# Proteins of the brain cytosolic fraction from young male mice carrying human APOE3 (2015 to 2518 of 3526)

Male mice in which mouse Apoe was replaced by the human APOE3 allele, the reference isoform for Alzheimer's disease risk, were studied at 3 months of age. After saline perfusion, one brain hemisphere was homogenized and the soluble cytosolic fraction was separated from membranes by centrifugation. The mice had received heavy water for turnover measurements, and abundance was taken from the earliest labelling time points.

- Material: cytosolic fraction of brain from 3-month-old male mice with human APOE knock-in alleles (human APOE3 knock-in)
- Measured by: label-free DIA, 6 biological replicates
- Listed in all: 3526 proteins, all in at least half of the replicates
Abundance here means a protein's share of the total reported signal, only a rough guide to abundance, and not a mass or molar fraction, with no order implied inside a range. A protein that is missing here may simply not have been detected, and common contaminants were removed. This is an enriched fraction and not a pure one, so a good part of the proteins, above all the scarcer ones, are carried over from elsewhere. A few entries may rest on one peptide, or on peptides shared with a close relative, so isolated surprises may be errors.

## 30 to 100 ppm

| gene | name |
| --- | --- |
| Abhd10 | Palmitoyl-protein thioesterase ABHD10, mitochondrial |
| Abhd11 | sn-1-specific diacylglycerol lipase ABHD11 |
| Abhd16a | Phosphatidylserine lipase ABHD16A |
| Acan | Aggrecan core protein |
| Acap2 | Arf-GAP with coiled-coil, ANK repeat and PH domain-containing protein 2 |
| Acbd3 | Golgi resident protein GCP60 |
| Acot1 | Acyl-coenzyme A thioesterase 1 |
| Acsf3 | Malonate--CoA ligase ACSF3, mitochondrial |
| Adcy5 | Adenylate cyclase type 5 |
| Agap2 | Arf-GAP with GTPase, ANK repeat and PH domain-containing protein 2 |
| Agpat1 | 1-acyl-sn-glycerol-3-phosphate acyltransferase alpha |
| Ahsa2 | Activator of 90 kDa heat shock protein ATPase homolog 2 |
| Ahsg | Alpha-2-HS-glycoprotein |
| Aida | Axin interactor, dorsalization-associated protein |
| Aip | AH receptor-interacting protein |
| Akap10 | A-kinase anchor protein 10, mitochondrial |
| Akt2 | RAC-beta serine/threonine-protein kinase |
| Aktip | AKT-interacting protein |
| Alcam | CD166 antigen |
| Aldh3a2 | Aldehyde dehydrogenase family 3 member A2 |
| Alg2 | Alpha-1,3/1,6-mannosyltransferase ALG2 |
| Amdhd2 | N-acetylglucosamine-6-phosphate deacetylase |
| Amer2 | APC membrane recruitment protein 2 |
| Anp32b | Acidic leucine-rich nuclear phosphoprotein 32 family member B |
| Anxa7 | Annexin A7 |
| Ap3m1 | AP-3 complex subunit mu-1 |
| Apba1 | Amyloid-beta A4 precursor protein-binding family A member 1 |
| Apip | Methylthioribulose-1-phosphate dehydratase |
| Aplp1 | Amyloid beta precursor like protein 1 |
| Apoa4 | Apolipoprotein A-IV |
| Appl2 | DCC-interacting protein 13-beta |
| Aqp4 | Aquaporin-4 |
| Arfgap2 | ADP-ribosylation factor GTPase-activating protein 2 |
| Arfgef1 | Brefeldin A-inhibited guanine nucleotide-exchange protein 1 |
| Arhgap32 | Rho GTPase-activating protein 32 |
| Arhgap44 | Rho GTPase-activating protein 44 |
| Arhgdib | Rho GDP-dissociation inhibitor 2 |
| Arhgef12 | Rho guanine nucleotide exchange factor 12 |
| Arl8b | ADP-ribosylation factor-like protein 8B |
| Arpin | Arpin |
| Arsa | Arylsulfatase A |
| Asah1 | Acid ceramidase |
| Asap2 | Arf-GAP with SH3 domain, ANK repeat and PH domain-containing protein 2 |
| Aspscr1 | Tether containing UBX domain for GLUT4 |
| Atat1 | Alpha-tubulin N-acetyltransferase 1 |
| Atp5po | ATP synthase peripheral stalk subunit OSCP, mitochondrial |
| Atp6ap2 | Renin receptor |
| Atp6v1g3 | V-type proton ATPase subunit G 3 |
| Atxn2l | Ataxin-2-like protein |
| Bax | Apoptosis regulator BAX |
| Bcas1 | Breast carcinoma-amplified sequence 1 homolog |
| Bcl2l13 | Bcl-2-like protein 13 |
| Bcr | Breakpoint cluster region protein |
| Bpgm | Bisphosphoglycerate mutase |
| Brcc3 | Lys-63-specific deubiquitinase BRCC36 |
| Bsg | Basigin |
| C1qa | Complement C1q subcomponent subunit A |
| C2cd4c | C2 calcium-dependent domain-containing protein 4C |
| C3 | Complement C3 |
| Ca3 | Carbonic anhydrase 3 |
| Cad | Multifunctional protein CAD |
| Cadm1 | Cell adhesion molecule 1 |
| Calcoco1 | Calcium-binding and coiled-coil domain-containing protein 1 |
| Camkk1 | Calcium/calmodulin-dependent protein kinase kinase 1 |
| Camsap3 | Calmodulin-regulated spectrin-associated protein 3 |
| Capg | Macrophage-capping protein |
| Capn1 | Calpain-1 catalytic subunit |
| Cast | Calpastatin |
| Cavin1 | Caveolae-associated protein 1 |
| Cbl | E3 ubiquitin-protein ligase CBL |
| Ccdc43 | Coiled-coil domain-containing protein 43 |
| Ccdc9 | Coiled-coil domain-containing protein 9 |
| Ccdc92 | Coiled-coil domain-containing protein 92 |
| Ccdc93 | Coiled-coil domain-containing protein 93 |
| Ccsap | Centriole, cilia and spindle-associated protein |
| Cd200 | OX-2 membrane glycoprotein |
| Cdh13 | Cadherin-13 |
| Cdkn1b | Cyclin-dependent kinase inhibitor 1B |
| Cfap418 | Cilia- and flagella-associated protein 418 |
| Chat | Choline O-acetyltransferase |
| Chl1 | Neural cell adhesion molecule L1-like protein |
| Chm | Rab proteins geranylgeranyltransferase component A 1 |
| Chmp4b | Charged multivesicular body protein 4b |
| Chmp5 | Charged multivesicular body protein 5 |
| Chn1 | N-chimaerin |
| Chp1 | Calcineurin B homologous protein 1 |
| Cisd1 | CDGSH iron-sulfur domain-containing protein 1 |
| Ckmt2 | Creatine kinase S-type, mitochondrial |
| Clec4g | C-type lectin domain family 4 member G |
| Clns1a | Methylosome subunit pICln |
| Clybl | Citramalyl-CoA lyase, mitochondrial |
| Cnn2 | Calponin-2 |
| Commd3 | COMM domain-containing protein 3 |
| Cops7b | COP9 signalosome complex subunit 7b |
| Cpox | Oxygen-dependent coproporphyrinogen-III oxidase, mitochondrial |
| Cpped1 | Serine/threonine-protein phosphatase CPPED1 |
| Cpsf6 | Cleavage and polyadenylation specificity factor subunit 6 |
| Crbn | Protein cereblon |
| Csnk1a1 | Casein kinase I isoform alpha |
| Csnk1d | Casein kinase I isoform delta |
| Cspg5 | Chondroitin sulfate proteoglycan 5 |
| Cth | Cystathionine gamma-lyase |
| Ctnnd2 | Catenin delta-2 |
| Ctps2 | CTP synthase 2 |
| Ctsa | Lysosomal protective protein |
| Cutc | Copper homeostasis protein cutC homolog |
| Cyp46a1 | Cholesterol 24-hydroxylase |
| Dab2ip | Disabled homolog 2-interacting protein |
| Dazap1 | DAZ-associated protein 1 |
| Dcaf7 | DDB1- and CUL4-associated factor 7 |
| Dcxr | L-xylulose reductase |
| Ddx39a | ATP-dependent RNA helicase DDX39A |
| Dennd1a | DENN domain-containing protein 1A |
| Dgkq | Diacylglycerol kinase theta |
| Dglucy | D-glutamate cyclase, mitochondrial |
| Dip2a | Disco-interacting protein 2 homolog A |
| Dnajc7 | DnaJ homolog subfamily C member 7 |
| Dock3 | Dedicator of cytokinesis protein 3 |
| Dpp10 | Inactive dipeptidyl peptidase 10 |
| Dpp9 | Dipeptidyl peptidase 9 |
| Drg1 | Developmentally-regulated GTP-binding protein 1 |
| Dtna | Dystrobrevin alpha |
| Dus3l | tRNA-dihydrouridine(47) synthase [NAD(P)(+)]-like |
| Eif2b2 | Translation initiation factor eIF2B subunit beta |
| Eif3m | Eukaryotic translation initiation factor 3 subunit M |
| Elp3 | Elongator complex protein 3 |
| Enah | Protein enabled homolog |
| Eps15 | Epidermal growth factor receptor substrate 15 |
| Ergic1 | Endoplasmic reticulum-Golgi intermediate compartment protein 1 |
| Ero1a | ERO1-like protein alpha |
| Etnk1 | Ethanolamine kinase 1 |
| Etnppl | Ethanolamine-phosphate phospho-lyase |
| Exoc2 | Exocyst complex component 2 |
| Exoc3 | Exocyst complex component 3 |
| Exoc4 | Exocyst complex component 4 |
| Exoc7 | Exocyst complex component 7 |
| Faah | Fatty-acid amide hydrolase 1 |
| Fahd1 | Oxaloacetate tautomerase FAHD1, mitochondrial |
| Fam114a2 | Protein FAM114A2 |
| Fam151b | Protein FAM151B |
| Fam241b | Protein FAM241B |
| Fgg | Fibrinogen gamma chain |
| Fis1 | Mitochondrial fission 1 protein |
| Fkbp5 | Peptidyl-prolyl cis-trans isomerase FKBP5 |
| Fkbp8 | Peptidyl-prolyl cis-trans isomerase FKBP8 |
| Flot1 | Flotillin-1 |
| Fnta | Protein farnesyltransferase/geranylgeranyltransferase type-1 subunit alpha |
| Frmd4a | FERM domain-containing protein 4A |
| Fry | Protein furry homolog |
| Fsd1l | FSD1-like protein |
| Fto | Alpha-ketoglutarate-dependent dioxygenase FTO |
| Fuom | Fucose mutarotase |
| Fxr2 | RNA-binding protein FXR2 |
| Fxyd6 | FXYD domain-containing ion transport regulator 6 |
| G3bp1 | Ras GTPase-activating protein-binding protein 1 |
| Gabra3 | Gamma-aminobutyric acid receptor subunit alpha-3 |
| Gale | UDP-glucose 4-epimerase |
| Gatm | Glycine amidinotransferase, mitochondrial |
| Gba2 | Non-lysosomal glucosylceramidase |
| Gcat | 2-amino-3-ketobutyrate coenzyme A ligase, mitochondrial |
| Gdpd1 | Lysophospholipase D GDPD1 |
| Gfm1 | Elongation factor G, mitochondrial |
| Gfpt1 | Glutamine--fructose-6-phosphate aminotransferase [isomerizing] 1 |
| Gga3 | ADP-ribosylation factor-binding protein GGA3 |
| Gh1 | Somatotropin |
| Gk | Glycerol kinase |
| Gldc | Glycine dehydrogenase (decarboxylating), mitochondrial |
| Gmds | GDP-mannose 4,6 dehydratase |
| Gmpr2 | GMP reductase 2 |
| Gna11 | Guanine nucleotide-binding protein subunit alpha-11 |
| Gnai3 | Guanine nucleotide-binding protein G(i) subunit alpha-3 |
| Gng2 | Guanine nucleotide-binding protein G(I)/G(S)/G(O) subunit gamma-2 |
| Gria2 | Glutamate receptor 2 |
| Grpel1 | GrpE protein homolog 1, mitochondrial |
| Gstk1 | Glutathione S-transferase kappa 1 |
| Gstp2 | Glutathione S-transferase P 2 |
| Gstt1 | Glutathione S-transferase theta-1 |
| Gucy1a1 | Guanylate cyclase soluble subunit alpha-1 |
| Guk1 | Guanylate kinase |
| Hace1 | E3 ubiquitin-protein ligase HACE1 |
| Hdac6 | Protein deacetylase HDAC6 |
| Hddc2 | 5'-deoxynucleotidase HDDC2 |
| Hebp2 | Heme-binding protein 2 |
| Hectd1 | E3 ubiquitin-protein ligase HECTD1 |
| Hid1 | Protein HID1 |
| Hikeshi | Protein Hikeshi |
| Hip1 | Huntingtin-interacting protein 1 |
| Hmgb2 | High mobility group protein B2 |
| Hsdl2 | Hydroxysteroid dehydrogenase-like protein 2 |
| Hspbp1 | Hsp70-binding protein 1 |
| Htatsf1 | 17S U2 SnRNP complex component HTATSF1 |
| Iba57 | Iron-sulfur cluster assembly factor IBA57, mitochondrial |
| Icam5 | Intercellular adhesion molecule 5 |
| Igbp1 | Immunoglobulin-binding protein 1 |
| Ilk | Scaffold protein ILK |
| Ipo11 | Importin-11 |
| Ipo4 | Importin-4 |
| Iqgap1 | Ras GTPase-activating-like protein IQGAP1 |
| Irf2bpl | Probable E3 ubiquitin-protein ligase IRF2BPL |
| Isca1 | Iron-sulfur cluster assembly 1 homolog, mitochondrial |
| Itih3 | Inter-alpha-trypsin inhibitor heavy chain H3 |
| Katnb1 | Katanin p80 WD40 repeat-containing subunit B1 |
| Kif3b | Kinesin-like protein KIF3B |
| Kif5a | Kinesin heavy chain isoform 5A |
| Kpna4 | Importin subunit alpha-3 |
| Ksr1 | Kinase suppressor of Ras 1 |
| Kyat3 | Kynurenine--oxoglutarate transaminase 3 |
| L1cam | Neural cell adhesion molecule L1 |
| Lactb2 | Endoribonuclease LACTB2 |
| Lamp2 | Lysosome-associated membrane glycoprotein 2 |
| Lancl3 | LanC-like protein 3 |
| Lin7c | Protein lin-7 homolog C |
| Lmcd1 | LIM and cysteine-rich domains protein 1 |
| Lrrc40 | Leucine-rich repeat-containing protein 40 |
| Lrrc57 | Leucine-rich repeat-containing protein 57 |
| Lrrc59 | Leucine-rich repeat-containing protein 59 |
| Lsm3 | U6 snRNA-associated Sm-like protein LSm3 |
| Lyplal1 | Lysophospholipase-like protein 1 |
| Lysmd2 | LysM and putative peptidoglycan-binding domain-containing protein 2 |
| Lztfl1 | Leucine zipper transcription factor-like protein 1 |
| Magi1 | Membrane-associated guanylate kinase, WW and PDZ domain-containing protein 1 |
| Magi2 | Membrane-associated guanylate kinase, WW and PDZ domain-containing protein 2 |
| Manf | Mesencephalic astrocyte-derived neurotrophic factor |
| Maob | Amine oxidase [flavin-containing] B |
| Map2k2 | Dual specificity mitogen-activated protein kinase kinase 2 |
| Map7 | Ensconsin |
| Mark2 | Serine/threonine-protein kinase MARK2 |
| Mcee | Methylmalonyl-CoA epimerase, mitochondrial |
| Mcrip1 | Mapk-regulated corepressor-interacting protein 1 |
| Mesd | LRP chaperone MESD |
| Mlf2 | Myeloid leukemia factor 2 |
| Mlst8 | Target of rapamycin complex subunit LST8 |
| Mocs3 | Adenylyltransferase and sulfurtransferase MOCS3 |
| Mog | Myelin-oligodendrocyte glycoprotein |
| Mri1 | Methylthioribose-1-phosphate isomerase |
| Mrps34 | Small ribosomal subunit protein mS34 |
| Myo6 | Unconventional myosin-VI |
| Naa15 | N-alpha-acetyltransferase 15, NatA auxiliary subunit |
| Nap1l5 | Nucleosome assembly protein 1-like 5 |
| Ndufa4 | Cytochrome c oxidase subunit NDUFA4 |
| Ndufs3 | NADH dehydrogenase [ubiquinone] iron-sulfur protein 3, mitochondrial |
| Ndufv1 | NADH dehydrogenase [ubiquinone] flavoprotein 1, mitochondrial |
| Ndufv2 | NADH dehydrogenase [ubiquinone] flavoprotein 2, mitochondrial |
| Nedd4 | E3 ubiquitin-protein ligase NEDD4 |
| Nol3 | Nucleolar protein 3 |
| Nptxr | Neuronal pentraxin receptor |
| Nrip2 | Nuclear receptor-interacting protein 2 |
| Nt5m | 5'(3')-deoxyribonucleotidase, mitochondrial |
| Nucb1 | Nucleobindin-1 |
| Nudcd2 | NudC domain-containing protein 2 |
| Nudt16 | U8 snoRNA-decapping enzyme |
| Nudt21 | Cleavage and polyadenylation specificity factor subunit 5 |
| Nudt9 | ADP-ribose pyrophosphatase, mitochondrial |
| Ocrl | Inositol polyphosphate 5-phosphatase OCRL |
| Osbpl2 | Oxysterol-binding protein-related protein 2 |
| Osbpl9 | Oxysterol-binding protein-related protein 9 |
| Osgep | tRNA N6-adenosine threonylcarbamoyltransferase |
| Otud4 | OTU domain-containing protein 4 |
| Otud6b | Deubiquitinase OTUD6B |
| Pacs2 | Phosphofurin acidic cluster sorting protein 2 |
| Pakap | PALM2-AKAP2 fusion protein |
| Pbdc1 | Protein PBDC1 |
| Pclo | Protein piccolo |
| Pcyox1l | Prenylcysteine oxidase 1-like |
| Pde12 | 2',5'-phosphodiesterase 12 |
| Pde1c | Dual specificity calcium/calmodulin-dependent 3',5'-cyclic nucleotide phosphodiesterase 1C |
| Pde4a | 3',5'-cyclic-AMP phosphodiesterase 4A |
| Pde4d | 3',5'-cyclic-AMP phosphodiesterase 4D |
| Pdk2 | [Pyruvate dehydrogenase (acetyl-transferring)] kinase isozyme 2, mitochondrial |
| Pdlim1 | PDZ and LIM domain protein 1 |
| Pdpr | Pyruvate dehydrogenase phosphatase regulatory subunit, mitochondrial |
| Pef1 | Peflin |
| Pfdn5 | Prefoldin subunit 5 |
| Pfdn6 | Prefoldin subunit 6 |
| Pgrmc2 | Membrane-associated progesterone receptor component 2 |
| Phaf1 | Phagosome assembly factor 1 |
| Pi4ka | Phosphatidylinositol 4-kinase alpha |
| Pik3c3 | Phosphatidylinositol 3-kinase catalytic subunit type 3 |
| Pik3r4 | Phosphoinositide 3-kinase regulatory subunit 4 |
| Pitpnb | Phosphatidylinositol transfer protein beta isoform |
| Plcb3 | 1-phosphatidylinositol 4,5-bisphosphate phosphodiesterase beta-3 |
| Plch2 | 1-phosphatidylinositol 4,5-bisphosphate phosphodiesterase eta-2 |
| Pmpca | Mitochondrial-processing peptidase subunit alpha |
| Ppat | Amidophosphoribosyltransferase |
| Ppfia2 | Liprin-alpha-2 |
| Ppih | Peptidyl-prolyl cis-trans isomerase H |
| Ppip5k1 | Inositol hexakisphosphate and diphosphoinositol-pentakisphosphate kinase 1 |
| Ppm1g | Protein phosphatase 1G |
| Ppp1r12a | Protein phosphatase 1 regulatory subunit 12A |
| Ppp1r14a | Protein phosphatase 1 regulatory subunit 14A |
| Ppp1r21 | Protein phosphatase 1 regulatory subunit 21 |
| Ppp6r2 | Serine/threonine-protein phosphatase 6 regulatory subunit 2 |
| Pptc7 | Protein phosphatase PTC7 homolog |
| Prdx4 | Peroxiredoxin-4 |
| Prkaa1 | 5'-AMP-activated protein kinase catalytic subunit alpha-1 |
| Prkar1b | cAMP-dependent protein kinase type I-beta regulatory subunit |
| Prrc2a | Protein PRRC2A |
| Prrc2c | Protein PRRC2C |
| Prune2 | Protein prune homolog 2 |
| Psap | Prosaposin |
| Psme2 | Proteasome activator complex subunit 2 |
| Ptprd | Receptor-type tyrosine-protein phosphatase delta |
| Qki | KH domain-containing RNA-binding protein QKI |
| Rab23 | Ras-related protein Rab-23 |
| Rabepk | Rab9 effector protein with kelch motifs |
| Rabgef1 | Rab5 GDP/GTP exchange factor |
| Rac2 | Ras-related C3 botulinum toxin substrate 2 |
| Rad23a | UV excision repair protein RAD23 homolog A |
| Rangap1 | Ran GTPase-activating protein 1 |
| Rbfox1 | RNA binding protein fox-1 homolog 1 |
| Rcc2 | Protein RCC2 |
| Reps1 | RalBP1-associated Eps domain-containing protein 1 |
| Reps2 | RalBP1-associated Eps domain-containing protein 2 |
| Rhob | Rho-related GTP-binding protein RhoB |
| Rpl35a | Large ribosomal subunit protein eL33 |
| Rps6ka1 | Ribosomal protein S6 kinase alpha-1 |
| Rps6ka5 | Ribosomal protein S6 kinase alpha-5 |
| RtcA | RNA 3'-terminal phosphate cyclase |
| Rundc3a | RUN domain-containing protein 3A |
| S100a5 | Protein S100-A5 |
| Saal1 | Protein SAAL1 |
| Samhd1 | Deoxynucleoside triphosphate triphosphohydrolase SAMHD1 |
| Sarm1 | NAD(+) hydrolase SARM1 |
| Sbds | Ribosome maturation protein SBDS |
| Scly | Selenocysteine lyase |
| Scrn2 | Secernin-2 |
| Sdsl | Serine dehydratase-like |
| Sec24a | Protein transport protein Sec24A |
| Sephs1 | Selenide, water dikinase 1 |
| Serpina1a | Alpha-1-antitrypsin 1-1 |
| Serpina3m | Serine protease inhibitor A3M |
| Setd3 | Actin-histidine N-methyltransferase |
| Sez6l | Seizure 6-like protein |
| Sf3b2 | Splicing factor 3B subunit 2 |
| Sh2b1 | SH2B adapter protein 1 |
| Shfl | Shiftless antiviral inhibitor of ribosomal frameshifting protein homolog |
| Skic8 | Superkiller complex protein 8 |
| Slc27a4 | Long-chain fatty acid transport protein 4 |
| Slc6a7 | Sodium-dependent proline transporter |
| Smcr8 | Guanine nucleotide exchange protein SMCR8 |
| Snf8 | Vacuolar-sorting protein SNF8 |
| Snu13 | NHP2-like protein 1 |
| Snx16 | Sorting nexin-16 |
| Sort1 | Sortilin |
| Sp9 | Transcription factor Sp9 |
| Sptb | Spectrin beta chain, erythrocytic |
| Srrm2 | Serine/arginine repetitive matrix protein 2 |
| Srrt | Serrate RNA effector molecule homolog |
| Stx6 | Syntaxin-6 |
| Stxbp5l | Syntaxin-binding protein 5-like |
| Syne1 | Nesprin-1 |
| Syngap1 | Ras/Rap GTPase-activating protein SynGAP |
| Syt7 | Synaptotagmin-7 |
| Tango2 | Transport and Golgi organization 2 homolog |
| Tbca | Tubulin-specific chaperone A |
| Tbcel | Tubulin-specific chaperone cofactor E-like protein |
| Tcp11l1 | T-complex protein 11-like protein 1 |
| Thnsl1 | Threonine synthase-like 1 |
| Thtpa | Thiamine-triphosphatase |
| Thumpd3 | tRNA (guanine(6)-N(2))-methyltransferase THUMP3 |
| Tial1 | Nucleolysin TIAR |
| Tmed10 | Transmembrane emp24 domain-containing protein 10 |
| Tmed9 | Transmembrane emp24 domain-containing protein 9 |
| Tmem35a | Novel acetylcholine receptor chaperone |
| Tmod1 | Tropomodulin-1 |
| Tmx3 | Protein disulfide-isomerase TMX3 |
| Tnik | Traf2 and NCK-interacting protein kinase |
| Tns3 | Tensin-3 |
| Tomm70 | Mitochondrial import receptor subunit TOM70 |
| Tph2 | Tryptophan 5-hydroxylase 2 |
| Tpm4 | Tropomyosin alpha-4 chain |
| Tpmt | Thiopurine S-methyltransferase |
| Trappc4 | Trafficking protein particle complex subunit 4 |
| Tsc22d1 | TSC22 domain family protein 1 |
| Tsfm | Elongation factor Ts, mitochondrial |
| Tspan7 | Tetraspanin-7 |
| Ttc38 | Tetratricopeptide repeat protein 38 |
| Ttc39c | Tetratricopeptide repeat protein 39C |
| Ttc9 | Tetratricopeptide repeat protein 9A |
| Ttc9b | Tetratricopeptide repeat protein 9B |
| Ttl | Tubulin--tyrosine ligase |
| Ttyh1 | Protein tweety homolog 1 |
| Txndc5 | Thioredoxin domain-containing protein 5 |
| Ubash3b | Ubiquitin-associated and SH3 domain-containing protein B |
| Ube2h | Ubiquitin-conjugating enzyme E2 H |
| Ubxn7 | UBX domain-containing protein 7 |
| Uck1 | Uridine-cytidine kinase 1 |
| Umps | Uridine 5'-monophosphate synthase |
| Unc13a | Protein unc-13 homolog A |
| Usp10 | Ubiquitin carboxyl-terminal hydrolase 10 |
| Usp4 | Ubiquitin carboxyl-terminal hydrolase 4 |
| Usp8 | Ubiquitin carboxyl-terminal hydrolase 8 |
| Vac14 | Protein VAC14 homolog |
| Vgf | Neurosecretory protein VGF |
| Vipas39 | Spermatogenesis-defective protein 39 homolog |
| Vps13a | Intermembrane lipid transfer protein VPS13A |
| Vps25 | Vacuolar protein-sorting-associated protein 25 |
| Vps33b | Vacuolar protein sorting-associated protein 33B |
| Vps36 | Vacuolar protein-sorting-associated protein 36 |
| Vps50 | Syndetin |
| Washc4 | WASH complex subunit 4 |
| Wdr45 | WD repeat domain phosphoinositide-interacting protein 4 |
| Wdr82 | WD repeat-containing protein 82 |
| Wnk1 | Serine/threonine-protein kinase WNK1 |
| Xpot | Exportin-T |
| Yrdc | Threonylcarbamoyl-AMP synthase |
| Ythdf3 | YTH domain-containing family protein 3 |
| Zbtb8os | Protein archease |
| Zer1 | Protein zer-1 homolog |
| Zfyve1 | Zinc finger FYVE domain-containing protein 1 |
| Znf385a | Zinc finger protein 385A |
| Znfx1 | NFX1-type zinc finger-containing protein 1 |
| Znrd2 | Protein ZNRD2 |
| Zpr1 | Zinc finger protein ZPR1 |
| Zzef1 | Zinc finger ZZ-type and EF-hand domain-containing protein 1 |

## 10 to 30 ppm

| gene | name |
| --- | --- |
| Adam23 | Disintegrin and metalloproteinase domain-containing protein 23 |
| Ago2 | Protein argonaute-2 |
| Akap7 | A-kinase anchor protein 7 isoform gamma |
| Aldh18a1 | Delta-1-pyrroline-5-carboxylate synthase |
| Aldh1a2 | Retinal dehydrogenase 2 |
| Araf | Serine/threonine-protein kinase A-Raf |
| Arpc1b | Actin-related protein 2/3 complex subunit 1B |
| Ate1 | Arginyl-tRNA--protein transferase 1 |
| Atg2b | Autophagy-related protein 2 homolog B |
| Atg5 | Autophagy protein 5 |
| Atp2a3 | Sarcoplasmic/endoplasmic reticulum calcium ATPase 3 |
| Bag1 | BAG family molecular chaperone regulator 1 |
| Bcap31 | B-cell receptor-associated protein 31 |
| Bckdha | 2-oxoisovalerate dehydrogenase subunit alpha, mitochondrial |
| Bcl2l1 | Bcl-2-like protein 1 |
| Btbd8 | BTB/POZ domain-containing protein 8 |
| Cnpy3 | Protein canopy homolog 3 |
| Commd2 | COMM domain-containing protein 2 |
| Ddhd2 | Triacylglycerol hydrolase DDHD2 |
| Dek | Protein DEK |
| Dennd10 | DENN domain-containing protein 10 |
| Dgkh | Diacylglycerol kinase eta |
| Dst | Dystonin |
| Edf1 | Endothelial differentiation-related factor 1 |
| F8a1 | 40-kDa huntingtin-associated protein |
| Fkbp15 | FK506-binding protein 15 |
| Flnb | Filamin-B |
| Glg1 | Golgi apparatus protein 1 |
| Glmn | Glomulin |
| Habp4 | Intracellular hyaluronan-binding protein 4 |
| Hecw2 | E3 ubiquitin-protein ligase HECW2 |
| Hnrnpul1 | Heterogeneous nuclear ribonucleoprotein U-like protein 1 |
| Hp1bp3 | Heterochromatin protein 1-binding protein 3 |
| Ica1 | Islet cell autoantigen 1 |
| Inpp5j | Phosphatidylinositol 4,5-bisphosphate 5-phosphatase A |
| Kcnab2 | Voltage-gated potassium channel subunit beta-2 |
| Kctd16 | BTB/POZ domain-containing protein KCTD16 |
| Klc4 | Kinesin light chain 4 |
| L2hgdh | L-2-hydroxyglutarate dehydrogenase, mitochondrial |
| Lamp1 | Lysosome-associated membrane glycoprotein 1 |
| Lsm14b | Protein LSM14 homolog B |
| Memo1 | Protein MEMO1 |
| Mmab | Corrinoid adenosyltransferase MMAB |
| Mtmr6 | Phosphatidylinositol-3,5-bisphosphate 3-phosphatase MTMR6 |
| Nova1 | RNA-binding protein Nova-1 |
| Ntmt1 | N-terminal Xaa-Pro-Lys N-methyltransferase 1 |
| Pdp1 | [Pyruvate dehydrogenase [acetyl-transferring]]-phosphatase 1, mitochondrial |
| Pitpnm2 | Membrane-associated phosphatidylinositol transfer protein 2 |
| Pitrm1 | Presequence protease, mitochondrial |
| Pls1 | Plastin-1 |
| Ppp1r1a | Protein phosphatase 1 regulatory subunit 1A |
| Prrc1 | Protein PRRC1 |
| Pten | Phosphatidylinositol 3,4,5-trisphosphate 3-phosphatase and dual-specificity protein phosphatase PTEN |
| Ptprn2 | Receptor-type tyrosine-protein phosphatase N2 |
| Ric8a | Chaperone Ric-8A |
| Rpl3l | Large ribosomal subunit protein uL3-like |
| Rprd1b | Regulation of nuclear pre-mRNA domain-containing protein 1B |
| Rps15 | Small ribosomal subunit protein uS19 |
| Rps5 | Small ribosomal subunit protein uS7 |
| Rtn4ip1 | NAD(P)H oxidoreductase RTN4IP1, mitochondrial |
| Sardh | Sarcosine dehydrogenase, mitochondrial |
| Scg3 | Secretogranin-3 |
| Sfr1 | Swi5-dependent recombination DNA repair protein 1 homolog |
| Slc12a2 | Solute carrier family 12 member 2 |
| Slc25a12 | Electrogenic aspartate/glutamate antiporter SLC25A12, mitochondrial |
| Slc7a14 | Solute carrier family 7 member 14 |
| Smap | Small acidic protein |
| Srpk1 | SRSF protein kinase 1 |
| Sv2c | Synaptic vesicle glycoprotein 2C |
| Taco1 | Translational activator of cytochrome c oxidase 1 |
| Tbc1d15 | TBC1 domain family member 15 |
| Tbc1d9b | TBC1 domain family member 9B |
| Tbcc | Tubulin-specific chaperone C |
| Them6 | Protein THEM6 |
| Tmem163 | Transmembrane protein 163 |
| Tmem30a | Cell cycle control protein 50A |
| Tnpo1 | Transportin-1 |
| Tpd52l1 | Tumor protein D53 |
| Trappc11 | Trafficking protein particle complex subunit 11 |
| Trappc5 | Trafficking protein particle complex subunit 5 |
| Trp53i11 | Tumor protein p53-inducible protein 11 |
| Usp47 | Ubiquitin carboxyl-terminal hydrolase 47 |
| Usp9y | Ubiquitin carboxyl-terminal hydrolase 9Y |
| Uvrag | UV radiation resistance-associated protein |
| Vps16 | Vacuolar protein sorting-associated protein 16 homolog |
| Vps28 | Vacuolar protein sorting-associated protein 28 homolog |
| Washc2 | WASH complex subunit 2 |
| Xpo5 | Exportin-5 |
| Zyg11b | Protein zyg-11 homolog B |